## Clca4b (Chloride channel accessory 4B) in Mus musculus [Q3UW98]

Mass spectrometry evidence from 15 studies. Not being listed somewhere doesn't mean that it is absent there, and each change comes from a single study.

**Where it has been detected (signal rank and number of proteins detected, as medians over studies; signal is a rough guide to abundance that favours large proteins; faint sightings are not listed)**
  feces (Mus musculus with microbial community): rank 59 of 170 (1 study)
  small intestine epithelium: rank 320 of 4900 (1 study)
  ileum: rank 760 of 6100 (1 study)
  jejunum: rank 1300 of 5500 (2 studies, 310 to 2300)
  intestine: rank 1500 of 6000 (4 studies, 180 to 1800)
  cecal submucosal edema: rank 1000 of 2100 (1 study)
  intestinal epithelial cells: rank 2000 of 7300 (1 study)
  distal colon: rank 1900 of 6000 (1 study)
  proximal colon: rank 2700 of 5900 (1 study)

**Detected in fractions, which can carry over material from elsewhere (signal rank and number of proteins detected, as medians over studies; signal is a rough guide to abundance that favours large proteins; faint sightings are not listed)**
  intestine, integral membranes: rank 160 of 1900 (1 study)

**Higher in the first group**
  DSS colitis vs untreated — FFPE colon tissue of mice — quantified only in DSS (n=3)
  Stard7 intestinal epithelial knockout vs Stard7 floxed control, in Apc+/Min mice — intestinal crypts from 100-day-old Apc+/Min mice — quantified only in Apc-Min Stard7 KO (n=5)
  wild-type Citrobacter rodentium infection vs uninfected — intestinal epithelial cells isolated from the colon of mice — 21× (n=2)
  infection with Citrobacter rodentium lacking Map and EspF vs uninfected — intestinal epithelial cells isolated from the colon of mice — 14× (n=2)
  treated vs untreated — proximal colon of mice — 1.8× (n=8)

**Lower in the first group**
  high-fat diet vs control diet — faeces of mice — 1.7× (n=9)